# IMPDH1 – Inosine-5'-monophosphate dehydrogenase 1, Homo sapiens (entries 1 to 228 of 684)

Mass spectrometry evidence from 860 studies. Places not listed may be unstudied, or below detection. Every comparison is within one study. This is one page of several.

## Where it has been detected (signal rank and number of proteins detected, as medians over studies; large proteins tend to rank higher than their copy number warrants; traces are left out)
• SEM cells [#510 of 8100 (1 study)]
• skull bone marrow [#380 of 4300 (1 study)]
• 1321N1 cells [#700 of 11000 (1 study)]
• pelvis bone marrow [#500 of 5500 (1 study)]
• AGS cells [#580 of 5300 (3 studies, 570 to 2600)]
• SK-N-BE(2)-C cells [#580 of 4700 (1 study)]
• head and neck squamous cell carcinoma tumor [#830 of 9200 (1 study)]
• retina [#560 of 4100 (2 studies, 550 to 580)]
• vertebra bone marrow [#660 of 5400 (1 study)]
• bone marrow mesenchymal progenitor cells [#530 of 3500 (1 study)]
• BxPC-3 cells [#570 of 3300 (3 studies, 560 to 1300)]
• RKO cells [#730 of 5200 (9 studies, middle half 420 to 820)]
• SKM-1 cells [#790 of 6000 (1 study)]
• KCNR cells [#970 of 8700 (1 study)]
• SK-BR-3 cells [#780 of 5600 (3 studies, 490 to 1200)]
• PSN1 cells [#1000 of 8900 (1 study)]
• KMS-34 cells [#780 of 4700 (1 study)]
• GP2d cells [#900 of 6200 (1 study)]
• HCCLM3 cells [#890 of 5800 (1 study)]
• OPM-2 cells [#1100 of 8100 (1 study)]
• pancreatic cancer cells [#1000 of 7000 (2 studies, 800 to 1200)]
• bone marrow mesenchymal stem cells [#1000 of 7100 (1 study)]
• HD-MB03 cells [#810 of 4300 (2 studies, 680 to 930)]
• N/TERT keratinocytes [#850 of 4700 (1 study)]
• osteosarcoma cells [#1100 of 7100 (1 study)]
• PL-21 cells [#960 of 5700 (1 study)]
• blood neutrophils [#750 of 3500 (10 studies, middle half 680 to 1100)]
• monocyte-derived mature dendritic cells [#820 of 3900 (1 study)]
• BJ-5ta cells [#1100 of 6400 (1 study)]
• low-grade serous ovarian cancer cells [#780 of 3400 (1 study)]
• lens [#400 of 880 (2 studies, 370 to 420)]
• epithelial cells [#720 of 2900 (1 study)]
• MD55A3 cells [#1200 of 7700 (1 study)]
• H1299 cells [#1200 of 7300 (3 studies, 110 to 3900)]
• pelvis [#1000 of 5400 (1 study)]
• MCF7-TR cells [#770 of 3100 (1 study)]
• MUTZ-3 cells [#900 of 4200 (1 study)]
• RS4;11 cells [#1100 of 5800 (1 study)]
• neutrophils [#780 of 3100 (4 studies, 300 to 910)]
• BE(2)-C cells [#1000 of 5400 (2 studies, 720 to 1400)]
• circulating osteoprogenitor cells [#760 of 2900 (1 study)]
• SW1463 cells [#1400 of 8600 (1 study)]
• low-density neutrophils [#840 of 3200 (1 study)]
• monocyte-derived mature dendritic cells (Homo sapiens with Human alphaherpesvirus 2) [#920 of 3900 (1 study)]
• monocyte-derived mature dendritic cells (Homo sapiens with Human alphaherpesvirus 1) [#930 of 3900 (1 study)]
• mature monocyte-derived dendritic cells (Homo sapiens with human herpesvirus 2) [#940 of 3800 (1 study)]
• A-498 cells [#1100 of 5300 (2 studies, 950 to 1300)]
• Flp-In 293 cells [#1300 of 7700 (1 study)]
• ME-1 cells [#1200 of 5800 (1 study)]
• Mast97 cells [#1500 of 8700 (1 study)]
• SCaBER cells [#1100 of 5400 (1 study)]
• OCI-AML5 cells [#1200 of 5900 (1 study)]
• MCF10A cells [#1200 of 6300 (7 studies, 880 to 2200)]
• SK-N-BE(2) cells [#1300 of 6600 (2 studies, 740 to 1800)]
• KG-1 cells [#1200 of 6000 (1 study)]
• monocytes [#860 of 3000 (3 studies, 780 to 1300)]
• LP-1 cells [#1400 of 8100 (1 study)]
• HaCaT cells (Homo sapiens with Human alphaherpesvirus 1) [#1200 of 5800 (1 study)]
• OCI-AML3 cells [#1100 of 4300 (3 studies, 880 to 1600)]
• WM239A cells [#1400 of 7200 (1 study)]
• HBEC3-KT cells [#1100 of 4600 (1 study)]
• GSC456 glioblastoma stem cells [#1300 of 7000 (1 study)]
• OCI cells [#870 of 2900 (1 study)]
• urothelial cells [#1400 of 7500 (1 study)]
• MCF7 and T47D cells [#1400 of 7400 (1 study)]
• THP-1 cells (Homo sapiens with Semliki Forest virus) [#1200 of 4900 (1 study)]
• HEK293 Flp-In cells [#1500 of 8400 (1 study)]
• NB4 cells [#1200 of 4900 (2 studies, 980 to 1300)]
• MFM223 and MDA-MB-231 cells [#1400 of 6900 (1 study)]
• OECM-1 cells [#1300 of 6700 (1 study)]
• lymphoma cell lines [#1600 of 9100 (1 study)]
• HT-29 cells [#1400 of 7500 (5 studies, 970 to 2100)]
• MAST109 cells [#1600 of 8700 (1 study)]
• LS180 cells [#1800 of 11000 (1 study)]
• mature monocyte-derived dendritic cells [#1000 of 3800 (1 study)]
• urothelial cells (Homo sapiens with BK polyomavirus) [#1500 of 7500 (1 study)]
• cultured cancer cells [#1600 of 8300 (1 study)]
• T-REx-293 cells [#1400 of 7100 (2 studies, 1200 to 1700)]
• NCI-H1975 cells [#1300 of 5500 (2 studies, 1100 to 1400)]
• RPMI-8226 cells [#1200 of 4900 (3 studies, 520 to 1600)]
• SK-MEL-28 cells [#1500 of 7000 (2 studies, 1200 to 1700)]
• SaOS-2 cells [#1500 of 7000 (1 study)]
• U1 cells (Homo sapiens with Human immunodeficiency virus 1) [#1400 of 6400 (1 study)]
• MM6 cells [#1400 of 5900 (1 study)]
• monocytes (Homo sapiens with Zika virus) [#940 of 2800 (1 study)]
• SW480 and SW620 cells [#1100 of 3700 (1 study)]
• bronchoalveolar lavage fluid [#1200 of 4600 (1 study)]
• UT-7 cells [#1400 of 5900 (1 study)]
• BT-474 cells [#1400 of 5800 (4 studies, 700 to 2000)]
• Mono-Mac-6 cells [#1400 of 6000 (1 study)]
• brain microvascular endothelial cells [#1300 of 4900 (5 studies, 1000 to 3200)]
• C-33 A cells [#680 of 1400 (1 study)]
• H4 neuroglioma cells [#1100 of 3500 (1 study)]
• EGI-1 cells [#1400 of 5800 (1 study)]
• 786-O cells [#640 of 1200 (2 studies, 140 to 1100)]
• HL-60 cells [#1300 of 4800 (4 studies, 1100 to 1400)]
• SW480 cells [#1500 of 6700 (8 studies, middle half 1300 to 1900)]
• MM.1S cells [#1400 of 5400 (7 studies, 990 to 1600)]
• U937 cells [#1400 of 5400 (6 studies, 1000 to 2200)]
• vertebra [#1500 of 5700 (1 study)]
• Huh1 cells [#1500 of 5900 (2 studies)]
• neuroblastoma cells [#1200 of 3800 (1 study)]
• choroid plexus organoids [#1500 of 6300 (1 study)]
• giant cell tumor of bone cells [#1600 of 7000 (1 study)]
• MNT-1 cells [#1500 of 5800 (2 studies, 610 to 2300)]
• endothelial cells [#1300 of 4300 (1 study)]
• mature monocyte-derived dendritic cells (Homo sapiens with human herpesvirus 1) [#1200 of 3800 (1 study)]
• mammary epithelial and breast cancer cell lines [#1300 of 4300 (1 study)]
• HaCaT cells [#1800 of 8400 (3 studies, 1100 to 2400)]
• imBMEP-A cells [#1200 of 3500 (1 study)]
• AML cells [#1600 of 6000 (3 studies, 1100 to 2400)]
• Caco-2 cells [#1700 of 6800 (3 studies, 1200 to 4800)]
• MIA PaCa-2 cells [#1600 of 6100 (9 studies, middle half 1300 to 2400)]
• H1792 cells [#1100 of 2900 (1 study)]
• cultured adipocytes [#1600 of 6000 (1 study)]
• MEL202 R625G-DEG cells [#1800 of 7900 (1 study)]
• CD34+ hematopoietic stem/progenitor cells [#1700 of 7000 (1 study)]
• OVSAHO cells [#1400 of 5000 (1 study)]
• Caki-2 cells [#1200 of 3300 (1 study)]
• OCI-AML2 cells [#1500 of 5200 (2 studies, 1300 to 1700)]
• LX-2 cells [#1800 of 7300 (2 studies, 480 to 3100)]
• SH-SY5Y cells [#1800 of 7300 (14 studies, middle half 1200 to 2400)]
• MV4-11 cells [#1700 of 6300 (6 studies, 1000 to 2500)]
• coronary artery endothelial cells [#1400 of 4800 (2 studies, 1100 to 1800)]
• H4 cells [#1500 of 5100 (1 study)]
• Caki-1 cells [#1100 of 2800 (2 studies, 930 to 1300)]
• THP-1 cells [#1500 of 5100 (15 studies, middle half 1400 to 2000)]
• SIG-M5 cells [#1600 of 5800 (1 study)]
• K562 cells [#1700 of 6000 (22 studies, middle half 1400 to 2300)]
• mesangial cells [#1800 of 6800 (1 study)]
• SK-N-BE(2) cells (Homo sapiens with Human alphaherpesvirus 3) [#1600 of 5600 (1 study)]
• A549-ACE2 cells (Homo sapiens with Severe acute respiratory syndrome coronavirus 2) [#1600 of 5700 (3 studies, 1600 to 2300)]
• BT-549 cells [#1700 of 6100 (2 studies, 1200 to 2200)]
• HEK293 cells [#1700 of 6000 (47 studies, middle half 1100 to 2300)]
• OV81.2 cells [#1800 of 7200 (1 study)]
• EOL-1 cells [#1700 of 5900 (1 study)]
• HEK293T cells [#1600 of 5500 (42 studies, middle half 1200 to 2100)]
• LS1034 cells [#2000 of 7900 (1 study)]
• melanoma [#1900 of 7400 (2 studies, 1000 to 2800)]
• SW48 cells [#1300 of 3400 (1 study)]
• PLB-985 cells [#1700 of 5900 (1 study)]
• HUVEC-CS cells [#1700 of 5900 (1 study)]
• A375 cells [#1700 of 6100 (11 studies, middle half 1300 to 2100)]
• SUM159PT cells [#1700 of 5600 (5 studies, 1100 to 2200)]
• activated CD4+ T cells [#1300 of 3400 (1 study)]
• monocyte-derived dendritic cells [#1000 of 2100 (1 study)]
• SK-MEL-2 cells [#1800 of 6600 (1 study)]
• HMy2.C1R cells [#2000 of 7700 (1 study)]
• lung endothelial cells [#2100 of 8500 (1 study)]
• blastocyst [#1700 of 5800 (1 study)]
• BLM cells [#2000 of 7700 (1 study)]
• A549-ACE2 cells [#1700 of 5700 (3 studies, 1600 to 2200)]
• AML blasts [#1800 of 5800 (2 studies, 1500 to 2000)]
• ECRF24 cells [#1300 of 3300 (1 study)]
• breast tumor [#1600 of 4700 (4 studies, 1100 to 4000)]
• A431/CCKBR cells [#1400 of 3500 (1 study)]
• aortic endothelial cells [#2200 of 8600 (1 study)]
• keratinocytes [#1500 of 4200 (4 studies, 760 to 2900)]
• MOLM-13 cells [#1800 of 5800 (3 studies, 1400 to 2000)]
• ML-2 cells [#1800 of 5800 (1 study)]
• liver endothelial cells [#2200 of 8400 (1 study)]
• Huh7 cells (Homo sapiens with MERS coronavirus) [#2000 of 6900 (1 study)]
• blood outgrowth endothelial cells [#2200 of 8300 (1 study)]
• DAOY cells [#1800 of 5900 (2 studies, 1300 to 2300)]
• lentoid bodies [#2200 of 8700 (1 study)]
• KM12SM cells [#2000 of 6700 (1 study)]
• SNU-C5 cells (Homo sapiens with Escherichia coli) [#2300 of 9100 (1 study)]
• mesenchymal stem cells [#2000 of 6900 (2 studies, 1800 to 2200)]
• KYSE-270 cells [#2200 of 8300 (1 study)]
• cholangiocytes [#2100 of 7500 (1 study)]
• Jurkat cells [#1900 of 6500 (15 studies, middle half 1600 to 2200)]
• intermediate monocytes [#1600 of 4100 (1 study)]
• LOUCY cells [#1500 of 3600 (1 study)]
• dermal microvascular endothelial cells [#2000 of 6700 (2 studies, 1800 to 2200)]
• brain endothelial cells [#2300 of 8500 (1 study)]
• lung microvascular endothelial cells [#1700 of 4600 (1 study)]
• WPMY-1 cells [#1400 of 3100 (1 study)]
• SiHa cells (Homo sapiens with Human papillomavirus type 16) [#1500 of 3900 (1 study)]
• MEG-01 cells [#2100 of 7300 (2 studies, 1600 to 2600)]
• HEL92.1.7 cells [#1900 of 5800 (1 study)]
• skull [#1600 of 4200 (2 studies, 1500 to 1700)]
• A431 cells [#2000 of 6200 (4 studies, 750 to 3100)]
• fibroblasts (Homo sapiens with human cytomegalovirus) [#2000 of 6600 (1 study)]
• Kasumi-1 cells [#1700 of 4500 (3 studies, 1100 to 2200)]
• tumor pericytes [#1900 of 5600 (1 study)]
• Ramos cells [#1700 of 4500 (5 studies, 980 to 2300)]
• Huh7 cells [#2200 of 7500 (8 studies, middle half 1900 to 2900)]
• kidney endothelial cells [#2300 of 8500 (1 study)]
• HAP1 cells [#2100 of 7100 (11 studies, middle half 1800 to 2300)]
• HCT116 cells [#1900 of 5700 (28 studies, middle half 1500 to 2400)]
• renal proximal tubular epithelial cells (Homo sapiens with BK polyomavirus) [#2200 of 7500 (1 study)]
• IGROV1 cells [#1800 of 5200 (1 study)]
• articular chondrocytes [#2200 of 7200 (1 study)]
• foreskin fibroblasts [#2200 of 7200 (1 study)]
• U251 cells [#1900 of 5400 (3 studies, 1800 to 2000)]
• MCF-7 cells [#1800 of 5000 (27 studies, middle half 1300 to 2000)]
• osteoblasts [#2200 of 7100 (1 study)]
• SNU-C5 cells [#2300 of 8000 (1 study)]
• MKN cells [#1200 of 2200 (1 study)]
• KM12C cells [#2100 of 6800 (1 study)]
• bone marrow plasma cells [#1800 of 4900 (2 studies, 1600 to 2000)]
• LN-229 cells [#1400 of 2900 (1 study)]
• HPDE cells [#1300 of 2500 (1 study)]
• ACHN cells [#1500 of 3400 (1 study)]
• Flp-In T-REx 293 cells [#2400 of 8300 (1 study)]
• cardiac endothelial cells [#2400 of 8400 (1 study)]
• monocyte-derived macrophages [#2000 of 5700 (7 studies, 1300 to 4700)]
• pancreatic β-like cell spheroids [#1300 of 2400 (1 study)]
• renal proximal tubular epithelial cells [#2300 of 7500 (1 study)]
• JJN-3 cells [#2400 of 8400 (1 study)]
• COR-L24 cells [#2400 of 8500 (1 study)]
• iPSC-derived neural stem cells [#1000 of 1500 (1 study)]
• gingival crevicular fluid (Homo sapiens with microbial community) [#1300 of 2500 (1 study)]
• HEK293A cells [#1800 of 4400 (1 study)]
• MelJuSo cells [#2200 of 6700 (1 study)]
• iPSC-derived neural stem cells (Homo sapiens with Zika virus) [#1000 of 1500 (1 study)]
• SW1990 cells [#2200 of 7000 (1 study)]
• NALM-6 cells [#2400 of 8100 (1 study)]
• Huh-7 Lunet cells [#1400 of 2700 (1 study)]
• MDA-MB-415 cells [#1700 of 4000 (1 study)]
• OKF6/TERT1 cells [#1700 of 4100 (1 study)]
• acute myeloid leukemia cells [#1800 of 4300 (1 study)]
• AMO-1 cells [#2000 of 5300 (1 study)]
• memory T cells [#2000 of 5500 (1 study)]
• cytotrophoblast progenitor cells [#1500 of 2900 (1 study)]
• SW620 cells [#2200 of 6500 (5 studies, 1500 to 2700)]
• umbilical vein endothelial cells [#2100 of 5900 (3 studies, 1400 to 2400)]
• NB1 cells [#2500 of 8300 (2 studies, 2300 to 2700)]